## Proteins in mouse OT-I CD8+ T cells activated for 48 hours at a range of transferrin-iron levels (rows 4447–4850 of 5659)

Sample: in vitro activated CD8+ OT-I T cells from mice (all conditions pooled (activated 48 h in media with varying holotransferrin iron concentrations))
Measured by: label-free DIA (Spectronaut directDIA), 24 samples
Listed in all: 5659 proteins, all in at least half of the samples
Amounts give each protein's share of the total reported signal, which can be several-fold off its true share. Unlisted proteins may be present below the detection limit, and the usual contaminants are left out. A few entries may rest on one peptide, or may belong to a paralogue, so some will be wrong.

gene	protein name	amount (ppm)	detected in
Ttc9c	Tetratricopeptide repeat protein 9C	2.7	20/24
Ubn2	Ubinuclein-2	2.7	21/24
D17h6s53e	Uncharacterized protein C6orf47 homolog	2.7	19/24
Ldah	Lipid droplet-associated hydrolase	2.7	22/24
Ngrn	Neugrin	2.7	20/24
Trim26	Tripartite motif-containing protein 26	2.7	20/24
Uqcc6	Ubiquinol-cytochrome c reductase complex assembly factor 6	2.7	22/24
Ptpn7	Tyrosine-protein phosphatase non-receptor type 7	2.7	20/24
Nadk2	NAD kinase 2, mitochondrial	2.7	21/24
Foxo1	Forkhead box protein O1	2.7	22/24
Uqcc2	Ubiquinol-cytochrome c reductase complex assembly factor 2	2.7	21/24
Bahd1	Bromo adjacent homology domain-containing 1 protein	2.7	21/24
Engase	Cytosolic endo-beta-N-acetylglucosaminidase	2.7	22/24
Pptc7	Protein phosphatase PTC7 homolog	2.7	22/24
Abcb8	Mitochondrial potassium channel ATP-binding subunit	2.7	21/24
Pan3	PAN2-PAN3 deadenylation complex subunit Pan3	2.7	20/24
Krit1	Krev interaction trapped protein 1	2.7	20/24
Gatc	Glutamyl-tRNA(Gln) amidotransferase subunit C, mitochondrial	2.7	20/24
Arl6ip1	ADP-ribosylation factor-like protein 6-interacting protein 1	2.7	22/24
Abi3	ABI gene family member 3	2.7	22/24
Eppk1	Epiplakin	2.7	19/24
Wwp2	NEDD4-like E3 ubiquitin-protein ligase WWP2	2.7	20/24
Ldb1	LIM domain-binding protein 1	2.7	20/24
Khnyn	Protein KHNYN	2.7	21/24
Gzma	Granzyme A	2.7	24/24
Adh5	Alcohol dehydrogenase class-3	2.7	20/24
Gdi1	Rab GDP dissociation inhibitor alpha	2.7	23/24
Setd2	Histone-lysine N-methyltransferase SETD2	2.7	21/24
Macrod1	ADP-ribose glycohydrolase MACROD1	2.7	21/24
Dph1	2-(3-amino-3-carboxypropyl)histidine synthase subunit 1	2.7	22/24
Slc25a24	Mitochondrial adenyl nucleotide antiporter SLC25A24	2.7	23/24
Lrrc41	Leucine-rich repeat-containing protein 41	2.7	21/24
Cep85	Centrosomal protein of 85 kDa	2.7	20/24
Lpcat1	Lysophosphatidylcholine acyltransferase 1	2.6	20/24
Eurl	Protein EURL homolog	2.6	21/24
Fiz1	Flt3-interacting zinc finger protein 1	2.6	20/24
Med31	Mediator of RNA polymerase II transcription subunit 31	2.6	22/24
Shoc2	Leucine-rich repeat protein SHOC-2	2.6	20/24
Timm21	Mitochondrial import inner membrane translocase subunit Tim21	2.6	20/24
Mtmr3	Phosphatidylinositol-3,5-bisphosphate 3-phosphatase MTMR3	2.6	20/24
Mospd2	Motile sperm domain-containing protein 2	2.6	21/24
Ppp1r21	Protein phosphatase 1 regulatory subunit 21	2.6	21/24
Itpr1	Inositol 1,4,5-trisphosphate-gated calcium channel ITPR1	2.6	21/24
Fas	Tumor necrosis factor receptor superfamily member 6	2.6	20/24
Tmem30a	Cell cycle control protein 50A	2.6	22/24
Tfap4	Activator protein 4	2.6	21/24
Bag5	BAG family molecular chaperone regulator 5	2.6	21/24
Glul	Glutamine synthetase	2.6	22/24
Med9	Mediator of RNA polymerase II transcription subunit 9	2.6	20/24
Taf1d	TATA box-binding protein-associated factor RNA polymerase I subunit D	2.6	20/24
Flad1	FAD synthase	2.6	21/24
Ccne1	G1/S-specific cyclin-E1	2.6	20/24
Zfpl1	Zinc finger protein-like 1	2.6	20/24
Uchl3	Ubiquitin carboxyl-terminal hydrolase isozyme L3	2.6	23/24
Isca1	Iron-sulfur cluster assembly 1 homolog, mitochondrial	2.6	21/24
Nsd1	Histone-lysine N-methyltransferase, H3 lysine-36 specific	2.6	20/24
Cks1b	Cyclin-dependent kinases regulatory subunit 1	2.6	20/24
Scyl3	Protein-associating with the carboxyl-terminal domain of ezrin	2.6	20/24
Lancl2	LanC-like protein 2	2.6	20/24
Ppm1d	Protein phosphatase 1D	2.5	20/24
Nepro	Nucleolus and neural progenitor protein	2.5	21/24
Ttk	Dual specificity protein kinase TTK	2.5	21/24
Rnf126	E3 ubiquitin-protein ligase RNF126	2.5	22/24
Cenpu	Centromere protein U	2.5	20/24
Hsd11b1	11-beta-hydroxysteroid dehydrogenase 1	2.5	22/24
Fbxo33	F-box only protein 33	2.5	20/24
Kmt2b	Histone-lysine N-methyltransferase 2B	2.5	20/24
Senp7	Sentrin-specific protease 7	2.5	22/24
Ints15	Integrator complex subunit 15	2.5	20/24
Abhd6	Monoacylglycerol lipase ABHD6	2.5	20/24
Rab19	Ras-related protein Rab-19	2.5	22/24
Rlim	E3 ubiquitin-protein ligase RLIM	2.5	23/24
Tstd3	Thiosulfate sulfurtransferase/rhodanese-like domain-containing protein 3	2.5	20/24
Gpr171	G-protein coupled receptor 171	2.5	22/24
Abcc4	ATP-binding cassette sub-family C member 4	2.5	20/24
Actg1	Actin, cytoplasmic 2	2.5	21/24
Tti2	TELO2-interacting protein 2	2.5	20/24
Clspn	Claspin	2.5	20/24
Ccnd2	G1/S-specific cyclin-D2	2.5	20/24
Peds1	Plasmanylethanolamine desaturase 1	2.5	21/24
Cript	Cysteine-rich PDZ-binding protein	2.5	15/24
Atp6v0a2	V-type proton ATPase 116 kDa subunit a 2	2.5	20/24
Mtmr6	Phosphatidylinositol-3,5-bisphosphate 3-phosphatase MTMR6	2.5	21/24
Spast	Spastin	2.5	20/24
Prmt6	Protein arginine N-methyltransferase 6	2.5	20/24
Rbm15b	Putative RNA-binding protein 15B	2.5	22/24
Trim14	Tripartite motif-containing protein 14	2.5	21/24
Hmbs	Porphobilinogen deaminase	2.5	21/24
Gemin8	Gem-associated protein 8	2.4	22/24
Trp53i11	Tumor protein p53-inducible protein 11	2.4	23/24
Ftsj1	tRNA (cytidine(32)/guanosine(34)-2'-O)-methyltransferase	2.4	21/24
Lime1	Lck-interacting transmembrane adapter 1	2.4	22/24
Slfn5	Schlafen family member 5	2.4	22/24
Fbxo5	F-box only protein 5	2.4	20/24
Ctdsp1	Carboxy-terminal domain RNA polymerase II polypeptide A small phosphatase 1	2.4	20/24
Ino80c	INO80 complex subunit C	2.4	20/24
Fbrs	Probable fibrosin-1	2.4	20/24
Lin9	Protein lin-9 homolog	2.4	21/24
Acp5	Tartrate-resistant acid phosphatase type 5	2.4	20/24
Ilvbl	2-hydroxyacyl-CoA lyase 2	2.4	20/24
Itprip	Inositol 1,4,5-trisphosphate receptor-interacting protein	2.4	23/24
Slc27a4	Long-chain fatty acid transport protein 4	2.4	19/24
Rasa3	Ras GTPase-activating protein 3	2.4	22/24
Tmem19	Transmembrane protein 19	2.4	20/24
Ccnl1	Cyclin-L1	2.4	21/24
Tinf2	TERF1-interacting nuclear factor 2	2.4	21/24
Akr1c13	Aldo-keto reductase family 1 member C13	2.4	23/24
Pef1	Peflin	2.4	21/24
Casp2	Caspase-2	2.4	20/24
Htatip2	Protein HTATIP2	2.4	21/24
Gmds	GDP-mannose 4,6 dehydratase	2.4	23/24
Larp1b	La ribonucleoprotein domain family, member 1B	2.4	21/24
Apeh	Acylamino-acid-releasing enzyme	2.4	23/24
Dyrk1a	Dual specificity tyrosine-phosphorylation-regulated kinase 1A	2.4	20/24
Eaf1	ELL-associated factor 1	2.4	20/24
Sla2	Src-like-adapter 2	2.4	13/24
Fam241a	Uncharacterized protein FAM241A	2.4	22/24
Stambp	STAM-binding protein	2.4	20/24
S100a6	Protein S100-A6	2.4	22/24
Slc1a4	Neutral amino acid transporter A	2.4	21/24
Lef1	Lymphoid enhancer-binding factor 1	2.4	23/24
Tecpr1	Tectonin beta-propeller repeat-containing protein 1	2.4	23/24
Myo1e	Unconventional myosin-Ie	2.4	23/24
Cers5	Ceramide synthase 5	2.3	19/24
Ska3	SKA complex subunit 3	2.3	20/24
Cdkn1a	Cyclin-dependent kinase inhibitor 1	2.3	22/24
Sec24a	Protein transport protein Sec24A	2.3	22/24
Cdan1	Codanin-1	2.3	20/24
Taf3	Transcription initiation factor TFIID subunit 3	2.3	20/24
Eapp	E2F-associated phosphoprotein	2.3	21/24
Agpat1	1-acyl-sn-glycerol-3-phosphate acyltransferase alpha	2.3	19/24
Icos	Inducible T-cell costimulator	2.3	20/24
Pip4k2c	Phosphatidylinositol 5-phosphate 4-kinase type-2 gamma	2.3	22/24
Aldh1l2	Mitochondrial 10-formyltetrahydrofolate dehydrogenase	2.3	21/24
Caap1	Caspase activity and apoptosis inhibitor 1	2.3	20/24
Crtc2	CREB-regulated transcription coactivator 2	2.3	21/24
Bhlhe40	Class E basic helix-loop-helix protein 40	2.3	22/24
Smg5	Nonsense-mediated mRNA decay factor SMG5	2.3	20/24
Slc35b2	Adenosine 3'-phospho 5'-phosphosulfate transporter 1	2.3	21/24
Cep63	Centrosomal protein of 63 kDa	2.3	20/24
Cst3	Cystatin-C	2.3	19/24
Asl	Argininosuccinate lyase	2.3	21/24
Basp1	Brain acid soluble protein 1	2.3	24/24
Rabgef1	Rab5 GDP/GTP exchange factor	2.3	20/24
Fmc1	Protein FMC1 homolog	2.3	20/24
Cul4a	Cullin-4A	2.3	20/24
Tnfrsf18	Tumor necrosis factor receptor superfamily member 18	2.3	20/24
Wdr91	WD repeat-containing protein 91	2.3	22/24
Dennd4a	DENN/MADD domain-containing 4A	2.3	21/24
Ttc4	Tetratricopeptide repeat protein 4	2.3	20/24
Pou2f1	POU domain, class 2, transcription factor 1	2.3	21/24
Maip1	m-AAA protease-interacting protein 1, mitochondrial	2.3	21/24
Nat2	Arylamine N-acetyltransferase 2	2.3	20/24
Adprs	ADP-ribosylhydrolase ARH3	2.3	23/24
Arfrp1	ADP-ribosylation factor-related protein 1	2.3	20/24
Xxylt1	Xyloside xylosyltransferase 1	2.3	20/24
Soat1	Sterol O-acyltransferase 1	2.3	20/24
Atg7	Ubiquitin-like modifier-activating enzyme ATG7	2.3	21/24
Zcchc4	rRNA N(6)-adenosine-methyltransferase ZCCHC4	2.3	22/24
Ssbp3	Single-stranded DNA-binding protein 3	2.3	22/24
Zbtb21	Zinc finger and BTB domain-containing 21	2.3	20/24
Stk40	Serine/threonine-protein kinase 40	2.3	17/24
Leng1	Leukocyte receptor cluster member 1 homolog	2.3	21/24
Gtf2a1	Transcription initiation factor IIA subunit 1	2.2	19/24
Pxk	PX domain-containing protein kinase-like protein	2.2	21/24
Flot1	Flotillin-1	2.2	23/24
Trappc13	Trafficking protein particle complex subunit 13	2.2	20/24
Map1lc3b	Microtubule-associated protein 1 light chain 3 beta	2.2	20/24
Ypel5	Protein yippee-like 5	2.2	22/24
Dctn5	Dynactin subunit 5	2.2	22/24
Cox16	Cytochrome c oxidase assembly protein COX16 homolog, mitochondrial	2.2	20/24
Trappc1	Trafficking protein particle complex subunit 1	2.2	21/24
Kct2	Keratinocyte-associated transmembrane protein 2	2.2	21/24
Gm2a	Ganglioside GM2 activator	2.2	21/24
Abcd1	ATP-binding cassette sub-family D member 1	2.2	22/24
Oxsm	3-oxoacyl-[acyl-carrier-protein] synthase, mitochondrial	2.2	21/24
Uba3	NEDD8-activating enzyme E1 catalytic subunit	2.2	22/24
Lsm10	U7 snRNA-associated Sm-like protein LSm10	2.2	19/24
Tsnax	Translin-associated protein X	2.2	20/24
Naga	Alpha-N-acetylgalactosaminidase	2.2	23/24
Poc1a	POC1 centriolar protein homolog A	2.2	20/24
Pgm2	Phosphopentomutase	2.2	22/24
Padi2	Protein-arginine deiminase type-2	2.2	23/24
Hgsnat	Heparan-alpha-glucosaminide N-acetyltransferase	2.2	22/24
Spg11	Spatacsin	2.2	21/24
Tbp	TATA-box-binding protein	2.2	21/24
Msl2	E3 ubiquitin-protein ligase MSL2	2.2	22/24
Sppl2a	Signal peptide peptidase-like 2A	2.2	17/24
Amacr	Alpha-methylacyl-CoA racemase	2.2	20/24
Ammecr1l	AMMECR1-like protein	2.2	20/24
Ehhadh	Peroxisomal bifunctional enzyme	2.2	20/24
Akap8l	A-kinase anchor protein 8-like	2.2	23/24
Klhl25	Kelch-like protein 25	2.2	21/24
Gramd4	GRAM domain-containing protein 4	2.1	22/24
Cep97	Centrosomal protein of 97 kDa	2.1	20/24
Pdcd7	Programmed cell death protein 7	2.1	20/24
Esco2	N-acetyltransferase ESCO2	2.1	20/24
Tnfsf8	Tumor necrosis factor ligand superfamily member 8	2.1	20/24
Crcp	DNA-directed RNA polymerase III subunit RPC9	2.1	19/24
Npc1	NPC intracellular cholesterol transporter 1	2.1	20/24
Mzt1	Mitotic-spindle organizing protein 1	2.1	21/24
Gpbp1	Vasculin	2.1	21/24
Coq5	2-methoxy-6-polyprenyl-1,4-benzoquinol methylase, mitochondrial	2.1	20/24
Cux1	Homeobox protein cut-like 1	2.1	21/24
Zfc3h1	Zinc finger, C3H1-type-containing	2.1	21/24
Mlst8	Target of rapamycin complex subunit LST8	2.1	20/24
Q5XFZ0	UPF0711 protein C18orf21 homolog	2.1	20/24
Supt20h	Transcription factor SPT20 homolog	2.1	20/24
Pip4k2b	Phosphatidylinositol 5-phosphate 4-kinase type-2 beta	2.1	21/24
Nfil3	Nuclear factor interleukin-3-regulated protein	2.1	20/24
Cdk5	Cyclin-dependent kinase 5	2.1	22/24
Sun1	SUN domain-containing protein 1	2.1	21/24
Ambra1	Activating molecule in BECN1-regulated autophagy protein 1	2.1	21/24
Rp2	Protein XRP2	2.1	20/24
Ing3	Inhibitor of growth protein 3	2.1	21/24
Tor2a	Torsin-2A	2.1	20/24
Lrrc57	Leucine-rich repeat-containing protein 57	2.1	20/24
Macroh2a2	Core histone macro-H2A.2	2.1	20/24
Slc16a3	Monocarboxylate transporter 4	2.1	20/24
Polr3g	DNA-directed RNA polymerase III subunit RPC7	2.1	20/24
Fam114a2	Protein FAM114A2	2.1	21/24
Nme4	Nucleoside diphosphate kinase, mitochondrial	2.1	20/24
Mgat1	Alpha-1,3-mannosyl-glycoprotein 2-beta-N-acetylglucosaminyltransferase	2.1	22/24
Ublcp1	Ubiquitin-like domain-containing CTD phosphatase 1	2.1	21/24
Psmc3ip	Homologous-pairing protein 2 homolog	2.1	20/24
Cnot4	CCR4-NOT transcription complex subunit 4	2.1	23/24
Guk1	Guanylate kinase	2	21/24
Rps6ka4	Ribosomal protein S6 kinase alpha-4	2	21/24
Auh	Methylglutaconyl-CoA hydratase, mitochondrial	2	21/24
Trappc2	Trafficking protein particle complex subunit 2	2	20/24
Vps41	Vacuolar protein sorting-associated protein 41 homolog	2	20/24
Exd2	Exonuclease 3'-5' domain-containing protein 2	2	20/24
Helz	Probable helicase with zinc finger domain	2	20/24
Tsr3	18S rRNA aminocarboxypropyltransferase	2	20/24
Siva1	Apoptosis regulatory protein Siva	2	21/24
Spryd7	SPRY domain-containing protein 7	2	20/24
Ggnbp2	Gametogenetin-binding protein 2	2	20/24
Dhx34	Probable ATP-dependent RNA helicase DHX34	2	20/24
Atp11c	Phospholipid-transporting ATPase 11C	2	21/24
Ppp2r5e	Serine/threonine-protein phosphatase 2A 56 kDa regulatory subunit epsilon isoform	2	22/24
Pdss1	All trans-polyprenyl-diphosphate synthase PDSS1	2	21/24
Sdf4	45 kDa calcium-binding protein	2	20/24
Otulinl	Inactive ubiquitin thioesterase OTULINL	2	21/24
Rfxap	Regulatory factor X-associated protein	2	21/24
Sp2	Transcription factor Sp2	2	21/24
Pgk2	Phosphoglycerate kinase 2	2	19/24
Tpp1	Tripeptidyl-peptidase 1	2	23/24
Mtfr2	Mitochondrial fission regulator 2	2	20/24
Ube2o	(E3-independent) E2 ubiquitin-conjugating enzyme UBE2O	2	22/24
Lsm7	U6 snRNA-associated Sm-like protein LSm7	2	21/24
Pdpr	Pyruvate dehydrogenase phosphatase regulatory subunit, mitochondrial	2	20/24
Itgb7	Integrin beta-7	2	23/24
Gatd1	Glutamine amidotransferase-like class 1 domain-containing protein 1	2	21/24
Sit1	Signaling threshold-regulating transmembrane adapter 1	2	22/24
Malsu1	Mitochondrial assembly of ribosomal large subunit protein 1	2	24/24
Baiap2	BAR/IMD domain-containing adapter protein 2	2	20/24
Scly	Selenocysteine lyase	2	22/24
Ap1s3	AP-1 complex subunit sigma-3	2	20/24
Retreg2	Reticulophagy regulator 2	2	20/24
Nfyb	Nuclear transcription factor Y subunit beta	2	20/24
Parp4	Protein mono-ADP-ribosyltransferase PARP4	2	22/24
Naglu	Alpha-N-acetylglucosaminidase	1.9	20/24
Wrap53	Telomerase Cajal body protein 1	1.9	20/24
Wdr90	WD repeat-containing protein 90	1.9	20/24
Prr11	Proline-rich protein 11	1.9	20/24
Mmgt1	ER membrane protein complex subunit 5	1.9	22/24
Rnf14	E3 ubiquitin-protein ligase RNF14	1.9	21/24
Csnk1g1	Casein kinase I isoform gamma-1	1.9	20/24
Scoc	Short coiled-coil protein	1.9	20/24
Borcs5	BLOC-1-related complex subunit 5	1.9	22/24
Znf511	Zinc finger protein 511	1.9	22/24
Churc1	Protein Churchill	1.9	20/24
Pik3cg	Phosphatidylinositol 4,5-bisphosphate 3-kinase catalytic subunit gamma isoform	1.9	21/24
Rgs3	Regulator of G-protein signaling 3	1.9	19/24
Bphl	Serine hydrolase BPHL	1.9	21/24
Q5EBG8	Uncharacterized protein C1orf50 homolog	1.9	21/24
Hook1	Protein Hook homolog 1	1.9	21/24
Abr	Active breakpoint cluster region-related protein	1.9	23/24
Itpr2	Inositol 1,4,5-trisphosphate-gated calcium channel ITPR2	1.9	20/24
Lgals3	Galectin-3	1.9	21/24
Cenpq	Centromere protein Q	1.9	20/24
Prkci	Protein kinase C iota type	1.9	20/24
Isyna1	Inositol-3-phosphate synthase 1	1.9	19/24
Haus7	HAUS augmin-like complex subunit 7	1.9	20/24
Chmp1b2	Charged multivesicular body protein 1B2	1.9	19/24
Abhd10	Palmitoyl-protein thioesterase ABHD10, mitochondrial	1.9	21/24
Slc25a40	Mitochondrial glutathione transporter SLC25A40	1.9	20/24
Mbnl3	Muscleblind-like protein 3	1.9	20/24
Nck1	SH2/SH3 adapter protein Nck1	1.9	22/24
Nubpl	Iron-sulfur cluster transfer protein NUBPL	1.9	20/24
Pop7	Ribonuclease P protein subunit p20	1.9	20/24
Tab2	TGF-beta-activated kinase 1 and MAP3K7-binding protein 2	1.9	20/24
Nab1	NGFI-A-binding protein 1	1.9	20/24
Tomm7	Mitochondrial import receptor subunit TOM7 homolog	1.9	19/24
Gsto1	Glutathione S-transferase omega-1	1.9	21/24
Naa38	N-alpha-acetyltransferase 38, NatC auxiliary subunit	1.9	20/24
Qtrt1	Queuine tRNA-ribosyltransferase catalytic subunit 1	1.9	22/24
Uba7	Ubiquitin-like modifier-activating enzyme 7	1.9	23/24
Alg3	Dol-P-Man:Man(5)GlcNAc(2)-PP-Dol alpha-1,3-mannosyltransferase	1.9	19/24
Slc25a51	Mitochondrial nicotinamide adenine dinucleotide transporter SLC25A51	1.9	20/24
Chmp5	Charged multivesicular body protein 5	1.9	20/24
Prorsd1	Prolyl-tRNA synthetase associated domain-containing protein 1	1.9	20/24
Pet117	Protein PET117 homolog, mitochondrial	1.8	20/24
Tk1	Thymidine kinase, cytosolic	1.8	20/24
Ppt2	Lysosomal thioesterase PPT2	1.8	20/24
Mrm1	rRNA methyltransferase 1, mitochondrial	1.8	20/24
Uqcc4	Ubiquinol-cytochrome c reductase complex assembly factor 4	1.8	23/24
Bloc1s4	Biogenesis of lysosome-related organelles complex 1 subunit 4	1.8	21/24
Yeats2	YEATS domain-containing protein 2	1.8	20/24
Sgo1	Shugoshin 1	1.8	20/24
Adat3	Probable inactive tRNA-specific adenosine deaminase-like protein 3	1.8	21/24
Trim16	Tripartite motif-containing protein 16	1.8	18/24
Otud7b	OTU domain-containing protein 7B	1.8	22/24
Ctu1	Cytoplasmic tRNA 2-thiolation protein 1	1.8	20/24
Tm9sf1	Transmembrane 9 superfamily member 1	1.8	21/24
Mtnd5	NADH-ubiquinone oxidoreductase chain 5	1.8	19/24
Vps4a	Vacuolar protein sorting-associated protein 4A	1.8	21/24
Rictor	Rapamycin-insensitive companion of mTOR	1.8	20/24
Med6	Mediator of RNA polymerase II transcription subunit 6	1.8	20/24
Twnk	Twinkle mtDNA helicase	1.8	21/24
Bub1	Mitotic checkpoint serine/threonine-protein kinase BUB1	1.8	21/24
Vars2	Valine--tRNA ligase, mitochondrial	1.8	20/24
Sdhaf1	Succinate dehydrogenase assembly factor 1, mitochondrial	1.8	23/24
Ccdc174	Coiled-coil domain-containing protein 174	1.8	21/24
Pphln1	Periphilin-1	1.8	20/24
Pde3b	cGMP-inhibited 3',5'-cyclic phosphodiesterase 3B	1.8	22/24
Ftl1	Ferritin light chain 1	1.7	19/24
Mis12	Protein MIS12 homolog	1.7	20/24
Zcchc2	Zinc finger CCHC domain-containing protein 2	1.7	21/24
Mbd1	Methyl-CpG-binding domain protein 1	1.7	21/24
Ccl4	C-C motif chemokine 4	1.7	20/24
Pik3c2a	Phosphatidylinositol 4-phosphate 3-kinase C2 domain-containing subunit alpha	1.7	20/24
Grpel2	GrpE protein homolog 2, mitochondrial	1.7	20/24
Knl1	Outer kinetochore KNL1 complex subunit KNL1	1.7	20/24
H1-6	Histone H1t	1.7	20/24
Slc6a6	Sodium- and chloride-dependent taurine transporter	1.7	20/24
Banp	Protein BANP	1.7	20/24
Tmco4	Transmembrane and coiled-coil domain-containing protein 4	1.7	19/24
Mrps12	Small ribosomal subunit protein uS12m	1.7	20/24
Usp42	Ubiquitin carboxyl-terminal hydrolase 42	1.7	21/24
Atxn7l3b	Ataxin-7-like protein 3B	1.7	20/24
Ctrc	Chymotrypsin-C	1.7	20/24
Nopchap1	NOP protein chaperone 1	1.7	20/24
Tmem9/Tmem9b	Proton-transporting V-type ATPase complex assembly regulator TMEM9	1.7	22/24
Chchd1	Small ribosomal subunit protein mS37	1.7	20/24
Lrrfip2	Leucine-rich repeat flightless-interacting protein 2	1.7	20/24
Orai1	Calcium release-activated calcium channel protein 1	1.7	21/24
Taf13	Transcription initiation factor TFIID subunit 13	1.7	21/24
Wdr62	WD repeat-containing protein 62	1.7	21/24
Ralbp1	RalA-binding protein 1	1.7	21/24
Trim24	Transcription intermediary factor 1-alpha	1.7	21/24
Irf2	Interferon regulatory factor 2	1.7	19/24
Gps2	G protein pathway suppressor 2	1.7	20/24
Acss2	Acetyl-coenzyme A synthetase, cytoplasmic	1.7	22/24
Ralgapb	Ral GTPase-activating protein subunit beta	1.7	20/24
Stk25	Serine/threonine-protein kinase 25	1.7	20/24
Nubp1	Cytosolic Fe-S cluster assembly factor NUBP1	1.7	22/24
R3hdm1	R3H domain-containing 1	1.7	20/24
Slc2a6	Solute carrier family 2, facilitated glucose transporter member 6	1.7	19/24
Bola3	BolA-like protein 3	1.7	21/24
Tnfrsf10b	Tumor necrosis factor receptor superfamily member 10B	1.6	21/24
Rybp	RING1 and YY1-binding protein	1.6	21/24
Kbtbd4	Kelch repeat and BTB domain-containing protein 4	1.6	20/24
Ercc1	DNA excision repair protein ERCC-1	1.6	20/24
Dpy19l1	Protein C-mannosyl-transferase DPY19L1	1.6	21/24
Pan2	PAN2-PAN3 deadenylation complex catalytic subunit Pan2	1.6	20/24
Fanca	Fanconi anemia group A protein homolog	1.6	20/24
Rbmxl2	RNA-binding motif protein, X-linked-like 2	1.6	19/24
Zmym4	Zinc finger MYM-type protein 4	1.6	18/24
Fbxo28	F-box only protein 28	1.6	21/24
Gpr89	Golgi pH regulator	1.6	21/24
Cdkal1	Threonylcarbamoyladenosine tRNA methylthiotransferase	1.6	20/24
Ak4	Adenylate kinase 4, mitochondrial	1.6	20/24
Tpd52	Tumor protein D52	1.6	20/24
Atxn3	Ataxin-3	1.6	20/24
Hdac6	Protein deacetylase HDAC6	1.6	20/24
Asb3	Ankyrin repeat and SOCS box protein 3	1.6	22/24
Micu1	Calcium uptake protein 1, mitochondrial	1.6	21/24
Dus2	tRNA-dihydrouridine(20) synthase [NAD(P)+]-like	1.6	20/24
Ubxn6	UBX domain-containing protein 6	1.6	21/24
Yipf5	Protein YIPF5	1.6	20/24
Pfn3	Profilin-3	1.6	21/24
Cdc34	Ubiquitin-conjugating enzyme E2 R1	1.6	19/24
Mpp7	MAGUK p55 subfamily member 7	1.6	21/24
Eef1a2	Elongation factor 1-alpha 2	1.6	20/24
Mboat7	Membrane-bound acylglycerophosphatidylinositol O-acyltransferase MBOAT7	1.6	19/24
Ppp3r1	Calcineurin subunit B type 1	1.6	21/24
Anapc16	Anaphase-promoting complex subunit 16	1.5	20/24
Ggps1	Geranylgeranyl pyrophosphate synthase	1.5	21/24
Fam76a	Protein FAM76A	1.5	20/24
Becn1	Beclin-1	1.5	22/24
Slc7a6	Y+L amino acid transporter 2	1.5	21/24
Recql4	ATP-dependent DNA helicase Q4	1.5	20/24
Minpp1	Multiple inositol polyphosphate phosphatase 1	1.5	20/24
Mea1	Male-enhanced antigen 1	1.5	21/24
Ccp110	Centriolar coiled-coil protein of 110 kDa	1.5	21/24
Laptm5	Lysosomal-associated transmembrane protein 5	1.5	20/24
Ska2	SKA complex subunit 2	1.5	20/24
Higd1a	HIG1 domain family member 1A, mitochondrial	1.5	21/24
Cnpy4	Protein canopy homolog 4	1.5	20/24
Iqcb1	IQ calmodulin-binding motif-containing protein 1	1.5	22/24
Il1rapl2	X-linked interleukin-1 receptor accessory protein-like 2	1.5	20/24
Trip10	Cdc42-interacting protein 4	1.5	21/24
Dffb	DNA fragmentation factor subunit beta	1.5	20/24